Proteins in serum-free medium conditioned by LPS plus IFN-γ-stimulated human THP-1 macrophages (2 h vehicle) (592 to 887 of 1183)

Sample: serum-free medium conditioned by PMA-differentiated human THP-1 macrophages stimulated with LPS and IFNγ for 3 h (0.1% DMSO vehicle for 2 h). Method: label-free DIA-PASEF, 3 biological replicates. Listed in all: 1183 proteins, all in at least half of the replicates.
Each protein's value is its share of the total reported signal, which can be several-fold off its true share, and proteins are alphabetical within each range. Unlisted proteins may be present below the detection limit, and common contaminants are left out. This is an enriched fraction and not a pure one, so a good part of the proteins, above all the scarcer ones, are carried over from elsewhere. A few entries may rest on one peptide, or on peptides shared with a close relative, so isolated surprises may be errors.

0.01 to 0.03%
ACAT2: usual location: cytoplasm and cytosol; ACP1: usual location: cytoplasm; ADD2: usual location: cytoplasm and cytoskeleton; AHCY: usual location: cytoplasm and melanosome; AHCYL1: usual location: endoplasmic reticulum and cytoplasm; AK6: usual location: cytoplasm and nucleus; AKR1A1: usual location: cytoplasm and cytosol; AKR7A2: usual location: mitochondrion and Golgi; ALCAM: usual location: cell membrane and cell projection.
ALDOC; AMPD3; APRT: usual location: cytoplasm; ARFGAP2: usual location: cytoplasm and Golgi; ARHGAP1: usual location: cytoplasm; ARHGAP18: usual location: cytoplasm; ARPC3: usual location: cytoplasm and cytoskeleton; ASPSCR1: usual location: endomembrane system and endoplasmic reticulum; ASS1: usual location: cytoplasm and cytosol.
ATG7: usual location: cytoplasm and preautophagosomal structure; ATP6V1E1: usual location: apical cell membrane and cytoplasmic vesicle; ATXN2L: usual location: membrane and cytoplasm; AVEN: usual location: endomembrane system; BANF1: usual location: nucleus and chromosome; BMP2K: usual location: nucleus; BSG: usual location: melanosome and cell membrane; C1QBP: usual location: mitochondrion and nucleus; CARHSP1: usual location: cytoplasm and p-body.
CASP1: usual location: cytoplasm and cell membrane; CCAR2: usual location: nucleus and cytoplasm; CCT6A: usual location: cytoplasm; CD44: usual location: cell membrane and cell projection; CDC20: usual location: cytoplasm and cytoskeleton; CDC34: usual location: cytoplasm and nucleus; CDC5L: usual location: nucleus and cytoplasm; CDKN2AIP: usual location: nucleus and nucleoplasm; CEP43: usual location: cytoplasm and cytoskeleton.
CMC1: usual location: mitochondrion; CNDP2: usual location: cytoplasm; COPG1: usual location: cytoplasm and Golgi; COPS7B: usual location: cytoplasm and nucleus; COPZ1: usual location: cytoplasm and Golgi; CREB1: usual location: nucleus; CRYBG1; CSNK2B: usual location: nucleus; CTSL: usual location: lysosome and apical cell membrane.
CYCS: usual location: mitochondrion; CYRIB: usual location: membrane and mitochondrion; DNAJA1: usual location: membrane and cytoplasm; DSTN; DUT: usual location: nucleus and mitochondrion; DYNC1I2: usual location: cytoplasm and cytoskeleton; DYNC1LI2: usual location: cytoplasm and cytoskeleton; DYNLL2: usual location: cytoplasm and cytoskeleton; ELOC: usual location: nucleus.
EML4: usual location: cytoplasm and cytoskeleton; ERBIN: usual location: cell junction and hemidesmosome; FAF1: usual location: nucleus; FAM107B; FEN1: usual location: nucleus and nucleolus; FIP1L1: usual location: nucleus; G3BP2: usual location: cytoplasm and stress granule; GBP1: usual location: cytoplasmic vesicle membrane and Golgi; GBP2: usual location: cytoplasmic vesicle membrane and Golgi.
GIGYF2; GLOD4: usual location: mitochondrion; GORASP2: usual location: Golgi and endoplasmic reticulum; GRPEL1: usual location: mitochondrion; GSPT1; GSTM1: usual location: cytoplasm; GTF2E2: usual location: nucleus; GTSF1: usual location: cytoplasm; H2AC11: usual location: nucleus and chromosome.
HCFC1: usual location: cytoplasm and nucleus; HMBS: usual location: cytoplasm and cytosol; HNRNPA0: usual location: nucleus; HNRNPDL: usual location: nucleus and cytoplasm; HSPA1A: usual location: cytoplasm and nucleus; ILKAP: usual location: cytoplasm; IREB2: usual location: cytoplasm; IWS1: usual location: nucleus; JPT1: usual location: nucleus and cytoplasm.
KPNA1: usual location: cytoplasm and nucleus; KPNA2: usual location: cytoplasm and nucleus; KRI1; LAMC1: usual location: secreted and extracellular space; LSM1: usual location: cytoplasm and p-body; MACROH2A1: usual location: nucleus and chromosome; MANF: usual location: secreted and endoplasmic reticulum; MBD3: usual location: nucleus and chromosome; MPHOSPH8: usual location: nucleus and chromosome.
MYO18A: usual location: Golgi and cytoplasm; MYO1F; NAPG: usual location: membrane and Golgi; NENF: usual location: secreted and extracellular space; NQO1: usual location: cytoplasm and cytosol; NSFL1C: usual location: nucleus and Golgi; NUFIP2: usual location: nucleus and cytoplasm; PAPOLA: usual location: cytoplasm and nucleus; PAPSS1.
PARN: usual location: nucleus and cytoplasm; PBDC1; PDCD5; PDLIM1: usual location: cytoplasm and cytoskeleton; PDS5A: usual location: nucleus; PGD: usual location: cytoplasm; PNN: usual location: nucleus and cell junction; POLE3: usual location: nucleus; PPIP5K2: usual location: cytoplasm and cytosol.
PPP1R21: usual location: early endosome; PPP1R8: usual location: nucleus and cytoplasm; PPP3CA: usual location: cytoplasm and cell membrane; PRKDC: usual location: nucleus and nucleolus; PROS1: usual location: secreted; PRPF4: usual location: nucleus; PSMC3: usual location: cytoplasm and nucleus; PSMD4; PSMD6.
PSME2; PSME3: usual location: nucleus and cytoplasm; PTGDS: usual location: rough endoplasmic reticulum and nucleus; PTK2B: usual location: cytoplasm and perinuclear region; PXN: usual location: cytoplasm and cytoskeleton; RAB1C: usual location: membrane and cytoplasm; RALY: usual location: nucleus; RANGAP1: usual location: cytoplasm and nucleus; RCC1: usual location: nucleus and chromosome.
ROCK1: usual location: cytoplasm and cytoskeleton; RPAP3; RPL11: usual location: nucleus and nucleolus; RPRD1B: usual location: nucleus; RPSA2: usual location: cell membrane and cytoplasm; RRBP1: usual location: endoplasmic reticulum; RSL1D1: usual location: nucleus and nucleolus; RUFY1: usual location: early endosome membrane; SART3: usual location: nucleus and nucleoplasm.
SASH1: usual location: cytoplasm; SATB2: usual location: nucleus; SCAF11: usual location: nucleus; SDF4: usual location: Golgi and cytoplasm; SEPTIN9: usual location: cytoplasm and cytoskeleton; SF3A2: usual location: nucleus; SFSWAP: usual location: nucleus; SGTA: usual location: cytoplasm and nucleus; SH3GLB1: usual location: cytoplasm and Golgi.
SKAP2: usual location: cytoplasm; SMS; SNRPF: usual location: cytoplasm and cytosol; SNW1: usual location: nucleus; STK4: usual location: cytoplasm and nucleus; STRAP: usual location: cytoplasm and nucleus; STRN: usual location: cytoplasm and membrane; TACC1: usual location: cytoplasm and nucleus; THEMIS2: usual location: nucleus and cytoplasm.
TMA16: usual location: nucleus; TNKS1BP1: usual location: nucleus and cytoplasm; TNS3: usual location: cell junction and focal adhesion; TOP2B: usual location: nucleus and nucleolus; TXNDC5: usual location: endoplasmic reticulum; TXNDC9: usual location: cytoplasm and nucleus; U2SURP: usual location: nucleus; UBA5: usual location: cytoplasm and nucleus; VPS4B: usual location: late endosome membrane.
WASF2: usual location: cytoplasm and cytoskeleton; WASHC2C: usual location: early endosome membrane and cell membrane; WBP11: usual location: nucleus and cytoplasm; WBP4: usual location: nucleus; WDR4: usual location: nucleus and chromosome; XPO7: usual location: cytoplasm and nucleus; XRCC1: usual location: nucleus and chromosome; YY1: usual location: nucleus; ZC3H13: usual location: nucleus and nucleoplasm.
ZC3H15: usual location: cytoplasm and nucleus.

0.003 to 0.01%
ABI1: usual location: cytoplasm and nucleus; ACO1: usual location: cytoplasm and cytosol; ACOT7: usual location: cytoplasm and cytosol; ACTN1: usual location: cytoplasm and cytoskeleton; AKAP13: usual location: cytoplasm and cytosol; ANKS1A: usual location: cytoplasm and cell projection; ANLN: usual location: nucleus and cytoplasm; ARPC5L: usual location: cytoplasm and cytoskeleton; ATF7IP: usual location: nucleus; BOD1L1: usual location: chromosome; BRD3: usual location: nucleus and chromosome; BZW2: usual location: cytoplasm; C1orf174: usual location: nucleus; CBS: usual location: cytoplasm and nucleus; CCAR1: usual location: cytoplasm and perinuclear region; CCDC9; CCT2: usual location: cytoplasm; CDK6: usual location: cytoplasm and nucleus.
CEBPZ: usual location: nucleus; CHAF1A: usual location: nucleus; CHD4: usual location: nucleus and cytoplasm; CLINT1: usual location: cytoplasm and perinuclear region; CMSS1; COPB2: usual location: cytoplasm and cytosol; CSF1: usual location: cell membrane and secreted; CUSTOS: usual location: nucleus; DDX1: usual location: nucleus and cytoplasm; DDX20: usual location: cytoplasm and nucleus; DENR: usual location: cytoplasm; DNAJB11: usual location: endoplasmic reticulum; DNTTIP2: usual location: nucleus and nucleolus; DOCK10: usual location: nucleus and cytoplasm; EDC3: usual location: cytoplasm and p-body; EEA1: usual location: cytoplasm and early endosome membrane; EIF1: usual location: cytoplasm; EIF1AD: usual location: nucleus.
EIF3I: usual location: cytoplasm; ERP44: usual location: endoplasmic reticulum; EVI2B: usual location: membrane; EYA3: usual location: cytoplasm and nucleus; FAM120A: usual location: cytoplasm and cell membrane; FAM50A: usual location: nucleus; FKBP4: usual location: cytoplasm and cytosol; GARS1: usual location: cytoplasm and cell projection; GAS7: usual location: cytoplasm; GCLC; GCSH: usual location: mitochondrion; GM2A: usual location: lysosome; GNL3: usual location: nucleus and nucleolus; GPATCH11: usual location: chromosome and centromere; GRIPAP1: usual location: early endosome membrane and recycling endosome membrane; H2BC5: usual location: nucleus and chromosome; HAGH: usual location: mitochondrion and cytoplasm; HNRNPH1: usual location: nucleus and nucleoplasm.
HNRNPM: usual location: nucleus and nucleolus; HTATSF1: usual location: nucleus and chromosome; IKBKG: usual location: cytoplasm and nucleus; IL6: usual location: secreted; IMPA1: usual location: cytoplasm; KLC1: usual location: cell projection and growth cone; LARP1: usual location: cytoplasm and cytoplasmic granule; LRRC47; LSM14B: usual location: cytoplasm and cytoplasmic ribonucleoprotein granule; LUZP1: usual location: cytoplasm and cytoskeleton; LZIC; MBD2: usual location: nucleus and chromosome; MECP2: usual location: nucleus; MEPCE: usual location: nucleus; MOB1B: usual location: cytoplasm and nucleus; NOP2: usual location: nucleus and nucleolus; PAK1: usual location: cytoplasm and cell junction; PCYT1A: usual location: cytoplasm and cytosol.
PFDN6; PIN4: usual location: nucleus and nucleolus; PINLYP: usual location: secreted; POLA1: usual location: nucleus and cytoplasm; PPP1R10: usual location: nucleus and chromosome; PPP2CB: usual location: cytoplasm and nucleus; PPP2R1A: usual location: cytoplasm and nucleus; PRAM1; PRKCD: usual location: cytoplasm and perinuclear region; PSMD2; PSMG1: usual location: cytoplasm and endoplasmic reticulum; RAB11FIP1: usual location: recycling endosome and cytoplasmic vesicle; RAC2: usual location: cytoplasm; RARS1: usual location: cytoplasm and cytosol; RB1: usual location: nucleus and cytoplasm; RBBP4: usual location: nucleus and chromosome; RBBP6: usual location: nucleus and nucleolus; RBM25: usual location: nucleus and cytoplasm.
RBM26; RPL28: usual location: cytoplasm; RPL9: usual location: cytoplasm; RPLP0: usual location: nucleus and cytoplasm; RRM2: usual location: cytoplasm and nucleus; RSU1; SAP30BP: usual location: nucleus; SEPTIN7: usual location: cytoplasm and chromosome; SERPINH1: usual location: endoplasmic reticulum; SGTB; SH3GL1: usual location: cytoplasm and early endosome membrane; SLK: usual location: cytoplasm; SLPI: usual location: secreted; SMARCC2: usual location: nucleus; SMC2: usual location: nucleus and cytoplasm; SPECC1: usual location: nucleus and membrane; SPTBN1: usual location: cytoplasm and cytoskeleton; SRA1: usual location: nucleus and cytoplasm.
SREK1IP1; STXBP3: usual location: cytoplasm and cytosol; TFIP11: usual location: cytoplasm and nucleus; THOC1: usual location: nucleus and nucleoplasm; THOC7: usual location: cytoplasm and nucleus; THUMPD1; TIMP2: usual location: secreted; TRIP10: usual location: cytoplasm and cytoskeleton; TTC1; UBE2J1: usual location: endoplasmic reticulum; UBE2L6; WASHC3: usual location: early endosome; XRCC4: usual location: nucleus and chromosome; YTHDF3: usual location: cytoplasm and cytosol; ZC3H11A: usual location: nucleus; ZCCHC8: usual location: nucleus and nucleoplasm.